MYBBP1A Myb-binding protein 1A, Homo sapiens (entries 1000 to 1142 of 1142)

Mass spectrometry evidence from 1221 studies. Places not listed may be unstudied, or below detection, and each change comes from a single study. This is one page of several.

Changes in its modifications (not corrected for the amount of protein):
- K158 acetylation (Q9BQG0): HDAC3 knockout with catalytically inactive HDAC3 vs wild type — human HAP1 cells — 1.9× higher (n=3)
- K259 acetylation (Q9BQG0): HDAC3 knockout with catalytically inactive HDAC3 vs wild type — human HAP1 cells — 1.5× higher (n=3)
- K341 acetylation (Q9BQG0): HDAC3 knockout with catalytically inactive HDAC3 vs wild type — human HAP1 cells — 1.5× higher (n=3)
- K631 acetylation (Q9BQG0): HDAC3 knockout with catalytically inactive HDAC3 vs wild type — human HAP1 cells — 1.7× higher (n=3)
- K71 acetylation (Q9BQG0): HDAC3 knockout with catalytically inactive HDAC3 vs wild type — human HAP1 cells — 1.7× higher (n=3)
- K866 ubiquitination (GlyGly-Lys) (Q9BQG0): SARS-CoV-2 infection (24 h) vs mock — human A549-ACE2 cells — 3× higher (n=4)
- K988 acetylation (Q9BQG0): HDAC3 knockout with catalytically inactive HDAC3 vs wild type — human HAP1 cells — 1.5× higher (n=3)
- S11 phosphorylation (Q9BQG0): hypoxia and glucose deprivation vs normoxia and glucose-replete — human 5637 bladder cancer cells — 1.8× lower (n=3)
- S11 phosphorylation (Q9BQG0): CT45 siRNA vs control siRNA, untreated — human 59M ovarian cancer cells — 2.2× lower (n=4)
- S11 phosphorylation (Q9BQG0): CT45 siRNA vs control siRNA, carboplatin — human 59M ovarian cancer cells — 2.3× lower (n=4)
- S11 phosphorylation (Q9BQG0): calcium ionophore-derived EVs (30 min) vs PBS — human HMEC-1 microvascular endothelial cells — 2.2× higher (n=3)
- S11 phosphorylation (Q9BQG0): activation for 15 min vs unstimulated — human Jurkat T cells — 3.8× higher (n=3)
- S11 phosphorylation (Q9BQG0): activation for 6 h vs unstimulated — human Jurkat T cells — 5.1× higher (n=3)
- S11 phosphorylation (Q9BQG0): z-VAD-FMK added to carfilzomib vs carfilzomib alone — human MM.1S multiple myeloma cells — 1.7× higher (n=3)
- S11 phosphorylation (Q9BQG0): DYRK1A(WT)-SFB overexpression vs parental — human RPE-1 retinal pigment epithelial cells — 1.8× higher (n=4)
- S11 phosphorylation (Q9BQG0): kinase-dead DYRK1A(K188R)-SFB vs wild-type DYRK1A-SFB overexpression — human RPE-1 retinal pigment epithelial cells — 1.5× lower (n=4)
- S11 phosphorylation (Q9BQG0): differentiated adipocytes (solvent) vs preadipocytes — differentiated human SGBS adipocytes at day 12 vs human SGBS preadipocytes — 3.6× higher (n=4)
- S11 phosphorylation (Q9BQG0): hypoxia and glucose deprivation vs normoxia and glucose-replete — human T24 bladder cancer cells — 1.8× lower (n=3)
- S1159 phosphorylation (Q9BQG0): HBSS starvation (1 h) vs fed DMEM — human A549 cells — 2.2× higher (n=6)
- S1159 phosphorylation (Q9BQG0): rapamycin (1 h) vs untreated in DMEM — human A549 cells — 2.5× higher (n=6)
- S1159 phosphorylation (Q9BQG0): 30 min anti-IgM stimulation vs unstimulated, both with DMSO solvent — human BL-2 Burkitt lymphoma cells — 1.8× lower (n=2)
- S1159 phosphorylation (Q9BQG0): USP7 inhibitor (2 h) vs untreated — human retinal pigment epithelial cells — 1.6× higher (n=3)
- S1159 phosphorylation (Q9BQG0): USP7 inhibitor (4 h) vs untreated — human retinal pigment epithelial cells — 2.3× higher (n=2)
- S1159 phosphorylation (Q9BQG0): DYRK1B-SFB overexpression (doxycycline, 36 h) vs DYRK1B control line — human RPE1 epithelial cells — 1.3× higher (n=2)
- S1159 phosphorylation (Q9BQG0): DYRK1A(WT)-SFB overexpression vs parental — human RPE-1 retinal pigment epithelial cells — 1.3× lower (n=4)
- S1163 phosphorylation (Q9BQG0): hypoxia and glucose deprivation vs normoxia and glucose-replete — human 5637 bladder cancer cells — 2.2× lower (n=3)
- S1163 phosphorylation (Q9BQG0): CT45 siRNA vs control siRNA, carboplatin — human 59M ovarian cancer cells — 2× lower (n=4)
- S1163 phosphorylation (Q9BQG0): 10% serum (10 min) vs untreated — human cardiac myocytes (HCM) in culture — 1.5× higher (n=4)
- S1163 phosphorylation (Q9BQG0): MRTX1257 (24 h) vs DMSO — human NCI-H358 lung cancer cells — 2× lower (n=4)
- S1163 phosphorylation (Q9BQG0): cardiac progenitor cell EVs (30 min) vs PBS — human HMEC-1 microvascular endothelial cells — 2.1× higher (n=3)
- S1163 phosphorylation (Q9BQG0): calcium ionophore-derived EVs (30 min) vs PBS — human HMEC-1 microvascular endothelial cells — 1.8× higher (n=3)
- S1163 phosphorylation (Q9BQG0): activation for 6 h vs unstimulated — human Jurkat T cells — 2.6× higher (n=3)
- S1163 phosphorylation (Q9BQG0): activation for 18 h vs unstimulated — human Jurkat T cells — 1.6× higher (n=3)
- S1163 phosphorylation (Q9BQG0): MRTX1257 (24 h) vs DMSO — human MIA PaCa-2 pancreatic cancer cells — 2.3× lower (n=4)
- S1163 phosphorylation (Q9BQG0): vvDD-IL2 vaccinia virus infection vs mock — human PANC-1 pancreatic carcinoma cells — 1.6× lower (n=4)
- S1163 phosphorylation (Q9BQG0): okadaic acid vs untreated — human retinal pigment epithelial cells — 1.5× lower (n=3)
- S1163 phosphorylation (Q9BQG0): DYRK1B-SFB overexpression (doxycycline, 36 h) vs DYRK1B control line — human RPE1 epithelial cells — 2.1× lower (n=2)
- S1163 phosphorylation (Q9BQG0): DYRK1A(WT)-SFB overexpression vs parental — human RPE-1 retinal pigment epithelial cells — 1.5× lower (n=4)
- S1163 phosphorylation (Q9BQG0): kinase-dead DYRK1A(K188R)-SFB vs wild-type DYRK1A-SFB overexpression — human RPE-1 retinal pigment epithelial cells — 1.5× higher (n=4)
- S1163 phosphorylation (Q9BQG0): 4 days vs 0 min of differentiation — human pluripotent stem cells differentiating into cerebral organoids — 1.7× lower (n=4)
- S1163 phosphorylation (Q9BQG0): 8 days vs 0 min of differentiation — human pluripotent stem cells differentiating into cerebral organoids — 2.3× lower (n=4)
- S1163 phosphorylation (Q9BQG0): MRTX1257 (24 h) vs DMSO — human SW837 colorectal cancer cells — 1.6× lower (n=4)
- S1163 phosphorylation (Q9BQG0): MRTX1257 (72 h) vs DMSO — human SW837 colorectal cancer cells — 1.8× lower (n=4)
- S1163 phosphorylation (Q9BQG0): 10 µM L41 (72 h) vs untreated — human U251 glioblastoma cells — 1.8× lower (n=4)
- S1163 phosphorylation (Q9BQG0): ETC-159 (56 h) vs vehicle — orthotopic xenograft tumours of human HPAF-II pancreatic cancer cells in NSG mice — 7.5× lower (n=5)
- S1186 phosphorylation (Q9BQG0): 10% serum (10 min) vs untreated — human cardiac myocytes (HCM) in culture — 2× higher (n=4)
- S1186 phosphorylation (Q9BQG0): vvDD-IL2 vaccinia virus infection vs mock — human PANC-1 pancreatic carcinoma cells — 1.3× higher (n=4)
- S1186 phosphorylation (Q9BQG0): 8 days vs 0 min of differentiation — human pluripotent stem cells differentiating into cerebral organoids — 1.8× lower (n=4)
- S1186 phosphorylation (Q9BQG0): LB-100 (4 µM, 12 h) vs untreated — human SW-480 colorectal adenocarcinoma cells — 4.8× higher (n=4)
- S1232 phosphorylation (Q9BQG0): HBSS starvation (1 h) vs fed DMEM — human A549 cells — 1.6× lower (n=6)
- S1232 phosphorylation (Q9BQG0): 10% serum (10 min) vs untreated — human HaCaT cells — 5.9× lower (n=4)
- S1232 phosphorylation (Q9BQG0): MRTX1257 (24 h) vs DMSO — human MIA PaCa-2 pancreatic cancer cells — 1.4× lower (n=4)
- S1232 phosphorylation (Q9BQG0): copanlisib (24 h) vs vehicle control (24 h) — human pancreatic ductal adenocarcinoma cells — 2.1× lower (n=3)
- S1232 phosphorylation (Q9BQG0): copanlisib plus subasumstat (24 h) vs vehicle control (24 h) — human pancreatic ductal adenocarcinoma cells — 2.3× lower (n=3)
- S1232 phosphorylation (Q9BQG0): 10 µM ALGERNON (72 h) vs untreated — human U251 glioblastoma cells — 1.9× higher (n=4)
- S1241 phosphorylation (Q9BQG0): MRTX1257 (24 h) vs DMSO — human NCI-H358 lung cancer cells — 1.6× lower (n=4)
- S1241 phosphorylation (Q9BQG0): Salmonella infection (30 min) vs uninfected — human HCT116 cells — 2.3× lower (n=3)
- S1241 phosphorylation (Q9BQG0): Salmonella infection (2 h) vs uninfected — human HCT116 cells — 2.2× lower (n=3)
- S1241 phosphorylation (Q9BQG0): cisplatin for 24 h vs untreated, V5 control cells — human OVCAR5 ovarian cancer cells — 8.3× higher (n=4)
- S1241 phosphorylation (Q9BQG0): vvDD-IL2 vaccinia virus infection vs mock — human PANC-1 pancreatic carcinoma cells — 2.3× lower (n=4)
- S1241 phosphorylation (Q9BQG0): copanlisib (24 h) vs vehicle control (24 h) — human pancreatic ductal adenocarcinoma cells — 2.5× lower (n=3)
- S1241 phosphorylation (Q9BQG0): copanlisib plus subasumstat (24 h) vs vehicle control (24 h) — human pancreatic ductal adenocarcinoma cells — 2.2× lower (n=3)
- S1241 phosphorylation (Q9BQG0): USP7 inhibitor (2 h) vs untreated — human retinal pigment epithelial cells — 1.6× lower (n=3)
- S1241 phosphorylation (Q9BQG0): USP7 inhibitor (4 h) vs untreated — human retinal pigment epithelial cells — 1.5× lower (n=2)
- S1241 phosphorylation (Q9BQG0): okadaic acid vs untreated — human retinal pigment epithelial cells — 1.5× lower (n=3)
- S1241 phosphorylation (Q9BQG0): 4 days vs 0 min of differentiation — human pluripotent stem cells differentiating into cerebral organoids — 2× lower (n=4)
- S1241 phosphorylation (Q9BQG0): 8 days vs 0 min of differentiation — human pluripotent stem cells differentiating into cerebral organoids — 2.6× lower (n=4)
- S1243 phosphorylation (Q9BQG0): HBSS starvation (1 h) vs fed DMEM — human A549 cells — 1.9× lower (n=6)
- S1243 phosphorylation (Q9BQG0): copanlisib (24 h) vs vehicle control (24 h) — human pancreatic ductal adenocarcinoma cells — 2.7× lower (n=3)
- S1243 phosphorylation (Q9BQG0): copanlisib plus subasumstat (24 h) vs vehicle control (24 h) — human pancreatic ductal adenocarcinoma cells — 2.4× lower (n=3)
- S1248 phosphorylation (Q9BQG0): copanlisib (24 h) vs vehicle control (24 h) — human pancreatic ductal adenocarcinoma cells — 2.1× lower (n=3)
- S1248 phosphorylation (Q9BQG0): copanlisib plus subasumstat (24 h) vs vehicle control (24 h) — human pancreatic ductal adenocarcinoma cells — 2× lower (n=3)
- S1267 phosphorylation (Q9BQG0): CT45 siRNA vs control siRNA, carboplatin — human 59M ovarian cancer cells — quantified only in siCT45 carboplatin (n=4)
- S1267 phosphorylation (Q9BQG0): cardiac progenitor cell EVs (30 min) vs PBS — human HMEC-1 microvascular endothelial cells — 1.9× higher (n=3)
- S1267 phosphorylation (Q9BQG0): MRTX1257 (24 h) vs DMSO — human MIA PaCa-2 pancreatic cancer cells — 1.4× lower (n=4)
- S1267 phosphorylation (Q9BQG0): cisplatin for 24 h vs untreated, V5 control cells — human OVCAR5 ovarian cancer cells — 2.8× higher (n=4)
- S1267 phosphorylation (Q9BQG0): cisplatin for 24 h vs untreated, V5-CT45 cells — human OVCAR5 ovarian cancer cells — 2.9× higher (n=4)
- S1267 phosphorylation (Q9BQG0): 4 days vs 0 min of differentiation — human pluripotent stem cells differentiating into cerebral organoids — 1.5× lower (n=4)
- S1267 phosphorylation (Q9BQG0): 8 days vs 0 min of differentiation — human pluripotent stem cells differentiating into cerebral organoids — 2× lower (n=4)
- S1267 phosphorylation (Q9BQG0): MRTX1257 (72 h) vs DMSO — human SW837 colorectal cancer cells — 1.5× lower (n=4)
- S1290 phosphorylation (Q9BQG0): HBSS starvation (1 h) vs fed DMEM — human A549 cells — 1.8× lower (n=6)
- S1290 phosphorylation (Q9BQG0): 30 min anti-IgM stimulation vs unstimulated, both with DMSO solvent — human BL-2 Burkitt lymphoma cells — 4× lower (n=2)
- S1290 phosphorylation (Q9BQG0): 10% serum (10 min) vs untreated — human HaCaT cells — 14× lower (n=4)
- S1290 phosphorylation (Q9BQG0): Salmonella infection (30 min) vs uninfected — human HCT116 cells — 2× lower (n=3)
- S1290 phosphorylation (Q9BQG0): Salmonella infection (2 h) vs uninfected — human HCT116 cells — 2.5× lower (n=3)
- S1290 phosphorylation (Q9BQG0): long-term estrogen-deprived (LTED) cells in their own estrogen-free medium vs parental cells in normal medium — human MCF7 breast cancer cells — 3.2× lower (n=3)
- S1290 phosphorylation (Q9BQG0): 18 nM carfilzomib (24 h) vs DMSO — human MM.1S multiple myeloma cells — 4.4× lower (n=3)
- S1290 phosphorylation (Q9BQG0): vvDD-IL2 vaccinia virus infection vs mock — human PANC-1 pancreatic carcinoma cells — 2× lower (n=4)
- S1290 phosphorylation (Q9BQG0): copanlisib (24 h) vs vehicle control (24 h) — human pancreatic ductal adenocarcinoma cells — 2.7× lower (n=3)
- S1290 phosphorylation (Q9BQG0): copanlisib plus subasumstat (24 h) vs vehicle control (24 h) — human pancreatic ductal adenocarcinoma cells — 2.6× lower (n=3)
- S1290 phosphorylation (Q9BQG0): DYRK1B-SFB overexpression (doxycycline, 36 h) vs DYRK1B control line — human RPE1 epithelial cells — 1.4× higher (n=2)
- S1290 phosphorylation (Q9BQG0): 4 days vs 0 min of differentiation — human pluripotent stem cells differentiating into cerebral organoids — 1.6× lower (n=4)
- S1290 phosphorylation (Q9BQG0): 8 days vs 0 min of differentiation — human pluripotent stem cells differentiating into cerebral organoids — 1.8× lower (n=4)
- S1290 phosphorylation (Q9BQG0): LB-100 (4 µM, 12 h) vs untreated — human SW-480 colorectal adenocarcinoma cells — 3.1× higher (n=4)
- S1290 phosphorylation (Q9BQG0): 10 µM L41 (72 h) vs untreated — human U251 glioblastoma cells — 1.7× lower (n=4)
- S1290 phosphorylation (Q9BQG0): 10 µM ALGERNON (72 h) vs untreated — human U251 glioblastoma cells — 2.6× higher (n=4)
- S1293 phosphorylation (Q9BQG0): cisplatin for 24 h vs untreated, V5 control cells — human OVCAR5 ovarian cancer cells — 1.9× higher (n=4)
- S1293 phosphorylation (Q9BQG0): cisplatin for 24 h vs untreated, V5-CT45 cells — human OVCAR5 ovarian cancer cells — 4× higher (n=4)
- S1303 phosphorylation (Q9BQG0): HBSS starvation (1 h) vs fed DMEM — human A549 cells — 2.2× lower (n=6)
- S1303 phosphorylation (Q9BQG0): Salmonella infection (30 min) vs uninfected — human HCT116 cells — 3× lower (n=3)
- S1303 phosphorylation (Q9BQG0): Salmonella infection (2 h) vs uninfected — human HCT116 cells — 5.7× lower (n=3)
- S1303 phosphorylation (Q9BQG0): vvDD-IL2 vaccinia virus infection vs mock — human PANC-1 pancreatic carcinoma cells — 1.7× lower (n=4)
- S1308 phosphorylation (Q9BQG0): hypoxia and glucose deprivation vs normoxia and glucose-replete — human 5637 bladder cancer cells — 5.6× lower (n=3)
- S1308 phosphorylation (Q9BQG0): HBSS starvation (1 h) vs fed DMEM — human A549 cells — 1.7× lower (n=6)
- S1308 phosphorylation (Q9BQG0): 30 min anti-IgM stimulation vs unstimulated, both with DMSO solvent — human BL-2 Burkitt lymphoma cells — 1.7× lower (n=2)
- S1308 phosphorylation (Q9BQG0): MRTX1257 (24 h) vs DMSO — human NCI-H358 lung cancer cells — 1.4× lower (n=4)
- S1308 phosphorylation (Q9BQG0): Salmonella infection (30 min) vs uninfected — human HCT116 cells — 1.6× lower (n=3)
- S1308 phosphorylation (Q9BQG0): Salmonella infection (2 h) vs uninfected — human HCT116 cells — 1.9× lower (n=3)
- S1308 phosphorylation (Q9BQG0): MRTX1257 (24 h) vs DMSO — human MIA PaCa-2 pancreatic cancer cells — 1.7× lower (n=4)
- S1308 phosphorylation (Q9BQG0): cisplatin for 24 h vs untreated, V5 control cells — human OVCAR5 ovarian cancer cells — 15× higher (n=4)
- S1308 phosphorylation (Q9BQG0): vvDD-IL2 vaccinia virus infection vs mock — human PANC-1 pancreatic carcinoma cells — 1.8× lower (n=4)
- S1308 phosphorylation (Q9BQG0): 8 days vs 0 min of differentiation — human pluripotent stem cells differentiating into cerebral organoids — 1.6× lower (n=4)
- S1308 phosphorylation (Q9BQG0): LB-100 (4 µM, 12 h) vs untreated — human SW-480 colorectal adenocarcinoma cells — 3.2× higher (n=4)
- S1308 phosphorylation (Q9BQG0): 10 µM ALGERNON (72 h) vs untreated — human U251 glioblastoma cells — 3.5× higher (n=4)
- S1310 phosphorylation (Q9BQG0): cisplatin for 24 h vs untreated, V5-CT45 cells — human OVCAR5 ovarian cancer cells — 1.7× lower (n=4)
- S1314 phosphorylation (Q9BQG0): HBSS starvation (1 h) vs fed DMEM — human A549 cells — 3.2× lower (n=6)
- S1314 phosphorylation (Q9BQG0): Salmonella infection (30 min) vs uninfected — human HCT116 cells — 2× lower (n=3)
- S1314 phosphorylation (Q9BQG0): Salmonella infection (2 h) vs uninfected — human HCT116 cells — 3× lower (n=3)
- S1314 phosphorylation (Q9BQG0): Salmonella infection for 2 h vs 30 min — human HCT116 cells — 1.9× lower (n=3)
- S1314 phosphorylation (Q9BQG0): 10% serum (10 min) vs untreated — human HepG2 cells — 6.7× lower (n=4)
- S1314 phosphorylation (Q9BQG0): vvDD-IL2 vaccinia virus infection vs mock — human PANC-1 pancreatic carcinoma cells — 2.2× lower (n=4)
- S1314 phosphorylation (Q9BQG0): 10 µM ALGERNON (72 h) vs untreated — human U251 glioblastoma cells — 2.4× higher (n=4)
- S18 phosphorylation (Q9BQG0): 10% serum (10 min) vs untreated — human cardiac myocytes (HCM) in culture — 1.5× lower (n=4)
- S18 phosphorylation (Q9BQG0): 10% serum (10 min) vs untreated — human ML-1 cells — 69× higher (n=4)
- S775 phosphorylation (Q9BQG0): CT45 siRNA vs control siRNA, untreated — human 59M ovarian cancer cells — 2.4× lower (n=4)
- S775 phosphorylation (Q9BQG0): Salmonella infection (2 h) vs uninfected — human HCT116 cells — 1.8× higher (n=3)
- S775 phosphorylation (Q9BQG0): cisplatin for 24 h vs untreated, V5 control cells — human OVCAR5 ovarian cancer cells — 2.9× lower (n=4)
- S775 phosphorylation (Q9BQG0): cisplatin for 24 h vs untreated, V5-CT45 cells — human OVCAR5 ovarian cancer cells — 2.8× lower (n=4)
- S775 phosphorylation (Q9BQG0): differentiated adipocytes (solvent) vs preadipocytes — differentiated human SGBS adipocytes at day 12 vs human SGBS preadipocytes — 2.8× higher (n=4)
- S917 phosphorylation (Q9BQG0): 10% serum (10 min) vs untreated — human ML-1 cells — 13× higher (n=4)
- T1196 phosphorylation (Q9BQG0): vvDD-IL2 vaccinia virus infection vs mock — human PANC-1 pancreatic carcinoma cells — 1.4× lower (n=4)
- T1227 phosphorylation (Q9BQG0): HBSS starvation (1 h) vs fed DMEM — human A549 cells — 1.6× lower (n=6)
- T1227 phosphorylation (Q9BQG0): vvDD-IL2 vaccinia virus infection vs mock — human PANC-1 pancreatic carcinoma cells — 1.7× lower (n=4)
- T1227 phosphorylation (Q9BQG0): copanlisib (24 h) vs vehicle control (24 h) — human pancreatic ductal adenocarcinoma cells — 1.7× lower (n=3)
- T1227 phosphorylation (Q9BQG0): copanlisib plus subasumstat (24 h) vs vehicle control (24 h) — human pancreatic ductal adenocarcinoma cells — 1.8× lower (n=3)
- T1227 phosphorylation (Q9BQG0): LY2874455 (100 nM) vs FGF1 (100 ng/ml) — human RMS559 rhabdomyosarcoma cells (FGFR4 V550L) — 2.9× lower (n=3)
- T1227 phosphorylation (Q9BQG0): 4 days vs 0 min of differentiation — human pluripotent stem cells differentiating into cerebral organoids — 1.4× lower (n=4)
- T1227 phosphorylation (Q9BQG0): 8 days vs 0 min of differentiation — human pluripotent stem cells differentiating into cerebral organoids — 1.6× lower (n=4)
- T1227 phosphorylation (Q9BQG0): 10 µM ALGERNON (72 h) vs untreated — human U251 glioblastoma cells — 2.6× higher (n=4)
- T1239 phosphorylation (Q9BQG0): kinase-dead DYRK1A(K188R)-SFB vs wild-type DYRK1A-SFB overexpression — human RPE-1 retinal pigment epithelial cells — 1.4× higher (n=4)
- T1244 phosphorylation (Q9BQG0): vvDD-IL2 vaccinia virus infection vs mock — human PANC-1 pancreatic carcinoma cells — 4.1× lower (n=4)
- T1244 phosphorylation (Q9BQG0): 10 µM ALGERNON (72 h) vs untreated — human U251 glioblastoma cells — 2.3× higher (n=4)
- T1269 phosphorylation (Q9BQG0): vvDD-IL2 vaccinia virus infection vs mock — human PANC-1 pancreatic carcinoma cells — 1.3× higher (n=4)